Oryza sativa Os06g0699500 L-dopachrome isomerase

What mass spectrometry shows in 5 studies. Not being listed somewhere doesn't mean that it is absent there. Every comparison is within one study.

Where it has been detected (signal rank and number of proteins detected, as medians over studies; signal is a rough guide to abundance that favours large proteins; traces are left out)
* seedling | #1200 of 4200 (1 study)
* shoot (Oryza sativa with Rhizoctonia solani) | #1400 of 4300 (1 study)
* leaf | #1800 of 7800 (3 studies, 1600 to 3800)
* shoot | #1600 of 4300 (1 study)
* seed | #2500 of 6000 (1 study)

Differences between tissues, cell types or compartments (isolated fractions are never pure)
* seed vs leaf — Oryza sativa — 1.5-fold lower (n=3)